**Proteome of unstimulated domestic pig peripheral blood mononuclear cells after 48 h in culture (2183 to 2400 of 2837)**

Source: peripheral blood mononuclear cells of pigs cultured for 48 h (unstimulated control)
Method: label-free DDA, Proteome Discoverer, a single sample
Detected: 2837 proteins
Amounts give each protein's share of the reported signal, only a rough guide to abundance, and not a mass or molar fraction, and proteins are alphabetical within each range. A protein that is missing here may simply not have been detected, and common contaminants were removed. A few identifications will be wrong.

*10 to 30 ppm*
ABCB7 HGNC Symbol (ABCB7) [ENSSSCP00000013220]
ACOT6 HGNC Symbol (ACOT6) [ENSSSCP00000002547]
AHCTF1 HGNC Symbol (AHCTF1) [ENSSSCP00000011581]
ARL6IP1 [ENSSSCP00000025526]
ATOX1 HGNC Symbol (ATOX1) [ENSSSCP00000020053]
BABAM1 HGNC Symbol (BABAM1) [ENSSSCP00000027253]
BAK1 HGNC Symbol (BAK1) [ENSSSCP00000001645]
BCL11B HGNC Symbol (BCL11B) [ENSSSCP00000002714]
BRIX1 HGNC Symbol (BRIX1) [ENSSSCP00000017826]
C9orf64 HGNC Symbol (C9orf64) [ENSSSCP00000021178]
CAMK2G [ENSSSCP00000010993]
CCDC22 HGNC Symbol (CCDC22) [ENSSSCP00000013086]
CCDC88B HGNC Symbol (CCDC88B) [ENSSSCP00000013869]
CLPX HGNC Symbol (CLPX) [ENSSSCP00000005302]
CTDP1 HumanOrth (CTDP1) [ENSSSCP00000024862]
DDX19B m-curated (DDX19B) [ENSSSCP00000021573]
DDX58 HumanOrth (DDX58) [ENSSSCP00000023307]
DFFA HGNC Symbol (DFFA) [ENSSSCP00000003690]
DHODH HumanOrth (DHODH) [ENSSSCP00000002964]
DNAJA3 HGNC Symbol (DNAJA3) [ENSSSCP00000024932]
DNAJB6 HGNC Symbol (DNAJB6) [ENSSSCP00000017384]
DNAJC17 HGNC Symbol (DNAJC17) [ENSSSCP00000005134]
DPM3 HGNC Symbol (DPM3) [ENSSSCP00000006957]
EFL1 m-curated (EFL1) [ENSSSCP00000028114]
EHBP1L1 HumanOrth (EHBP1L1) [ENSSSCP00000013812]
ELAC2 HGNC Symbol (ELAC2) [ENSSSCP00000020832]
FAF1 [ENSSSCP00000028794]
FAM45A HGNC Symbol (FAM45A) [ENSSSCP00000011379]
FBXO17 HumanOrth (FBXO17) [ENSSSCP00000003215]
FBXO6 HumanOrth (FBXO6) [ENSSSCP00000003707]
GMPPA HumanOrth (GMPPA) [ENSSSCP00000027841]
GRK5 HGNC Symbol (GRK5) [ENSSSCP00000011382]
GRWD1 HGNC Symbol (GRWD1) [ENSSSCP00000003392]
HBS1L HGNC Symbol (HBS1L) [ENSSSCP00000004504]
HDHD2 HumanOrth (HDHD2) [ENSSSCP00000006185]
HM13 HGNC Symbol (HM13) [ENSSSCP00000007696]
HSD17B11 HGNC Symbol (HSD17B11) [ENSSSCP00000019302]
IDO1 HGNC Symbol (IDO1) [ENSSSCP00000007468]
IKBKB HGNC Symbol (IKBKB) [ENSSSCP00000007492]
KIAA1429 HGNC Symbol (KIAA1429) [ENSSSCP00000006511]
KRR1 HGNC Symbol (KRR1) [ENSSSCP00000000551]
LPCAT3 HGNC Symbol (LPCAT3) [ENSSSCP00000026926]
MBD3 HGNC Symbol (MBD3) [ENSSSCP00000014284]
MRPS27 HGNC Symbol (MRPS27) [ENSSSCP00000024423]
MRPS36 HGNC Symbol (MRPS36) [ENSSSCP00000026277]
MRTO4 HGNC Symbol (MRTO4) [ENSSSCP00000003789]
MSRA HGNC Symbol (MSRA) [ENSSSCP00000010343]
MYO18A HGNC Symbol (MYO18A) [ENSSSCP00000018841]
MYO1C HGNC Symbol (MYO1C) [ENSSSCP00000023920]
NAT10 HGNC Symbol (NAT10) [ENSSSCP00000014137]
NDUFA9 HumanOrth (NDUFA9) [ENSSSCP00000000766]
NHLRC2 HumanOrth (NHLRC2) [ENSSSCP00000011342]
NMI HGNC Symbol (NMI) [ENSSSCP00000024750]
NOP10 HGNC Symbol (NOP10) [ENSSSCP00000019540]
OSBPL9 HGNC Symbol (OSBPL9) [ENSSSCP00000022539]
OVCA2 HumanOrth (OVCA2) [ENSSSCP00000024409]
PAIP1 HGNC Symbol (PAIP1) [ENSSSCP00000017882]
PARP14 HGNC Symbol (PARP14) [ENSSSCP00000012646]
PDCL3 HGNC Symbol (PDCL3) [ENSSSCP00000008724]
PECR HGNC Symbol (PECR) [ENSSSCP00000020415]
PITRM1 HGNC Symbol (PITRM1) [ENSSSCP00000011906]
POLR1B [ENSSSCP00000008645]
PREX1 HGNC Symbol (PREX1) [ENSSSCP00000026555]
PRKAB1 [ENSSSCP00000010503]
PRTN3 HGNC Symbol (PRTN3) [ENSSSCP00000014266]
PTRH2 HGNC Symbol (PTRH2) [ENSSSCP00000018721]
QTRT2 m-curated (QTRT2) [ENSSSCP00000012692]
RBM15 HGNC Symbol (RBM15) [ENSSSCP00000007262]
RFTN1 HGNC Symbol (RFTN1) [ENSSSCP00000024280]
RIN3 HumanOrth (RIN3) [ENSSSCP00000002652]
RNASEH2C HGNC Symbol (RNASEH2C) [ENSSSCP00000013801]
RPF2 HGNC Symbol (RPF2) [ENSSSCP00000004743]
RRM1 HumanOrth (RRM1) [ENSSSCP00000015710]
RTFDC1 [ENSSSCP00000030380]
SCCPDH HumanOrth (SCCPDH) [ENSSSCP00000011584]
SEC62 HGNC Symbol (SEC62) [ENSSSCP00000025606]
SIRT2 HGNC Symbol (SIRT2) [ENSSSCP00000020261]
SLC1A5 HGNC Symbol (SLC1A5) [ENSSSCP00000003361]
SLIRP HGNC Symbol (SLIRP) [ENSSSCP00000024715]
SLK HGNC Symbol (SLK) [ENSSSCP00000011300]
SMARCA4 HGNC Symbol (SMARCA4) [ENSSSCP00000031107]
SMYD5 HGNC Symbol (SMYD5) [ENSSSCP00000008867]
SQSTM1 HGNC Symbol (SQSTM1) [ENSSSCP00000014903]
STRIP1 m-curated (STRIP1) [ENSSSCP00000007267]
SVIL HGNC Symbol (SVIL) [ENSSSCP00000011756]
TAOK3 HGNC Symbol (TAOK3) [ENSSSCP00000010513]
TBC1D17 HGNC Symbol (TBC1D17) [ENSSSCP00000003465]
TBC1D5 HGNC Symbol (TBC1D5) [ENSSSCP00000011950]
TCIRG1 HGNC Symbol (TCIRG1) [ENSSSCP00000013706]
TIMM50 HGNC Symbol (TIMM50) [ENSSSCP00000021582]
TLE3 HumanOrth (TLE3) [ENSSSCP00000005346]
TM9SF1 m-curated (TM9SF1) [ENSSSCP00000002185]
TMEM263 m-curated (TMEM263) [ENSSSCP00000000173]
TMX4 HGNC Symbol (TMX4) [ENSSSCP00000021242]
TOMM70A HGNC Symbol (TOMM70A) [ENSSSCP00000026212]
TSTD1 HGNC Symbol (TSTD1) [ENSSSCP00000006790]
UBE2V2 HGNC Symbol (UBE2V2) [ENSSSCP00000019734]
UBXN7 HGNC Symbol (UBXN7) [ENSSSCP00000026521]
URM1 HGNC Symbol (URM1) [ENSSSCP00000006052]
USP11 HGNC Symbol (USP11) [ENSSSCP00000013061]
UTP18 HGNC Symbol (UTP18) [ENSSSCP00000018647]
VARS HGNC Symbol (VARS) [ENSSSCP00000022269]
VPS33A [ENSSSCP00000025751]
VPS36 HGNC Symbol (VPS36) [ENSSSCP00000010005]
WARS2 HumanOrth (WARS2) [ENSSSCP00000021319]
WASH4P HGNC Symbol (WASH4P) [ENSSSCP00000000794]
WBSCR22 HGNC Symbol (WBSCR22) [ENSSSCP00000008237]
WDR26 HGNC Symbol (WDR26) [ENSSSCP00000011568]
WDR33 HGNC Symbol (WDR33) [ENSSSCP00000027380]
XPOT HGNC Symbol (XPOT) [ENSSSCP00000000497]
YY1 m-curated (YY1) [ENSSSCP00000029198]
ZMAT2 HGNC Symbol (ZMAT2) [ENSSSCP00000022730]
ZMIZ1 HumanOrth (ZMIZ1) [ENSSSCP00000011015]

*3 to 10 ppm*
ACSF3 HGNC Symbol (ACSF3) [ENSSSCP00000024486]
ACSL3 HGNC Symbol (ACSL3) [ENSSSCP00000017187]
ADO HGNC Symbol (ADO) [ENSSSCP00000010898]
AGFG1 HGNC Symbol (AGFG1) [ENSSSCP00000017211]
AK4 m-curated (AK4) [ENSSSCP00000004119]
ALDH1A1 HumanOrth (ALDH1A1) [ENSSSCP00000019521]
ANKRD13A HumanOrth (ANKRD13A) [ENSSSCP00000010590]
APAF1 Clone-based (Vega) (APAF1) [ENSSSCP00000000947]
ARHGAP27 HGNC Symbol (ARHGAP27) [ENSSSCP00000018360]
ARL1 [ENSSSCP00000000930]
ARMC6 HGNC Symbol (ARMC6) [ENSSSCP00000014807]
ATE1 HGNC Symbol (ATE1) [ENSSSCP00000011403]
ATP2B4 HumanOrth (ATP2B4) [ENSSSCP00000026996]
ATXN10 HumanOrth (ATXN10) [ENSSSCP00000021799]
BOD1L1 HGNC Symbol (BOD1L1) [ENSSSCP00000009309]
CCM2 HGNC Symbol (CCM2) [ENSSSCP00000017725]
CD2BP2 HGNC Symbol (CD2BP2) [ENSSSCP00000008320]
CNOT7 HGNC Symbol (CNOT7) [ENSSSCP00000007441]
COL4A3BP [ENSSSCP00000014974]
COPS8 HGNC Symbol (COPS8) [ENSSSCP00000017295]
COQ5 HGNC Symbol (COQ5) [ENSSSCP00000010569]
CPNE2 HGNC Symbol (CPNE2) [ENSSSCP00000020684]
DNTTIP2 HGNC Symbol (DNTTIP2) [ENSSSCP00000007347]
EIF2B1 HGNC Symbol (EIF2B1) [ENSSSCP00000010433]
EIF2B2 HGNC Symbol (EIF2B2) [ENSSSCP00000002576]
ELF1 HGNC Symbol (ELF1) [ENSSSCP00000023190]
EMC1 HGNC Symbol (EMC1) [ENSSSCP00000003788]
EML6 HumanOrth (EML6) [ENSSSCP00000027560]
ERMP1 HGNC Symbol (ERMP1) [ENSSSCP00000005597]
EXOC4 HumanOrth (EXOC4) [ENSSSCP00000017530]
EXOC5 HGNC Symbol (EXOC5) [ENSSSCP00000005445]
FAF2 HGNC Symbol (FAF2) [ENSSSCP00000014948]
FCGRT UniProtKB Gene Name (FCGRT) [ENSSSCP00000003457]
FGR HGNC Symbol (FGR) [ENSSSCP00000003881]
FOXK1 HGNC Symbol (FOXK1) [ENSSSCP00000008096]
GAA HGNC Symbol (GAA) [ENSSSCP00000018179]
GNG10 HGNC Symbol (GNG10) [ENSSSCP00000005859]
GSTA4 HGNC Symbol (GSTA4) [ENSSSCP00000002836]
HGH1 m-curated (HGH1) [ENSSSCP00000026604]
HYPK HGNC Symbol (HYPK) [ENSSSCP00000005061]
IKBKAP HGNC Symbol (IKBKAP) [ENSSSCP00000005836]
IMPA2 HGNC Symbol (IMPA2) [ENSSSCP00000023877]
INCENP HumanOrth (INCENP) [ENSSSCP00000013896]
ISOC1 HGNC Symbol (ISOC1) [ENSSSCP00000015167]
KPNA4 HGNC Symbol (KPNA4) [ENSSSCP00000023067]
MALT1 HGNC Symbol (MALT1) [ENSSSCP00000005290]
MECR HGNC Symbol (MECR) [ENSSSCP00000003893]
MFSD10 HGNC Symbol (MFSD10) [ENSSSCP00000009269]
MIA3 HGNC Symbol (MIA3) [ENSSSCP00000011549]
MRPL9 HGNC Symbol (MRPL9) [ENSSSCP00000026577]
ATP synthase F(0) complex subunit a (MT-ATP6) [Q35915]
NCLN HGNC Symbol (NCLN) [ENSSSCP00000014322]
NCOA2 HumanOrth (NCOA2) [ENSSSCP00000006604]
NDUFB8 HumanOrth (NDUFB8) [ENSSSCP00000006577]
NFKB1 Clone-based (Vega) (NFKB1) [ENSSSCP00000029534]
NFKBIE HGNC Symbol (NFKBIE) [ENSSSCP00000001856]
NIP7 [ENSSSCP00000002978]
NLN [ENSSSCP00000017773]
NOC2L HumanOrth (NOC2L) [ENSSSCP00000023786]
NT5C HGNC Symbol (NT5C) [ENSSSCP00000026452]
NUP35 HumanOrth (NUP35) [ENSSSCP00000016975]
PCYT1A HGNC Symbol (PCYT1A) [ENSSSCP00000012616]
PKN1 HumanOrth (PKN1) [ENSSSCP00000014655]
POLR1D HGNC Symbol (POLR1D) [ENSSSCP00000026664]
POLR2J HumanOrth (POLR2J) [ENSSSCP00000026967]
PREB HGNC Symbol (PREB) [ENSSSCP00000009118]
PRKCQ HGNC Symbol (PRKCQ) [ENSSSCP00000011871]
PRRC2C HGNC Symbol (PRRC2C) [ENSSSCP00000016412]
PSMG1 HGNC Symbol (PSMG1) [ENSSSCP00000027339]
PUDP m-curated (PUDP) [ENSSSCP00000026990]
RABEPK HGNC Symbol (RABEPK) [ENSSSCP00000005998]
RABGGTB HGNC Symbol (RABGGTB) [ENSSSCP00000004084]
RABL6 HGNC Symbol (RABL6) [ENSSSCP00000006251]
RAP2C HGNC Symbol (RAP2C) [ENSSSCP00000023405]
RBM26 HGNC Symbol (RBM26) [ENSSSCP00000010124]
RCN1 HGNC Symbol (RCN1) [ENSSSCP00000014150]
RPH3AL HumanOrth (RPH3AL) [ENSSSCP00000023810]
RRP1B HGNC Symbol (RRP1B) [ENSSSCP00000019280]
RWDD1 HGNC Symbol (RWDD1) [ENSSSCP00000004795]
SAFB2 HGNC Symbol (SAFB2) [ENSSSCP00000014370]
SCYL1 HGNC Symbol (SCYL1) [ENSSSCP00000013808]
SDS [ENSSSCP00000010536]
SELL [ENSSSCP00000006700]
SH2D2A HGNC Symbol (SH2D2A) [ENSSSCP00000006891]
SMC6 HGNC Symbol (SMC6) [ENSSSCP00000009183]
SNX27 HGNC Symbol (SNX27) [ENSSSCP00000007058]
SPTLC1 HGNC Symbol (SPTLC1) [ENSSSCP00000010243]
SRPRB HGNC Symbol (SRPRB) [ENSSSCP00000012405]
SUZ12 HGNC Symbol (SUZ12) [ENSSSCP00000018799]
SYNE1 HumanOrth (SYNE1) [ENSSSCP00000004409]
TAB1 HGNC Symbol (TAB1) [ENSSSCP00000000091]
TBC1D13 HGNC Symbol (TBC1D13) [ENSSSCP00000006064]
TBRG4 HumanOrth (TBRG4) [ENSSSCP00000017722]
THOC7 HGNC Symbol (THOC7) [ENSSSCP00000012245]
TPM1 HumanOrth (TPM1) [ENSSSCP00000004929]
TRAM1 HGNC Symbol (TRAM1) [ENSSSCP00000006603]
TSTA3 HGNC Symbol (TSTA3) [ENSSSCP00000023240]
UBE2Q1 HGNC Symbol (UBE2Q1) [ENSSSCP00000006976]
UPF3B HGNC Symbol (UPF3B) [ENSSSCP00000030794]
UPRT HGNC Symbol (UPRT) [ENSSSCP00000013221]
VPS26B m-curated (VPS26B) [ENSSSCP00000016184]
WAPL m-curated (WAPL) [ENSSSCP00000011045]
WDR3 HGNC Symbol (WDR3) [ENSSSCP00000007174]
ZC3H11A HGNC Symbol (ZC3H11A) [ENSSSCP00000027296]
ZW10 HGNC Symbol (ZW10) [ENSSSCP00000015975]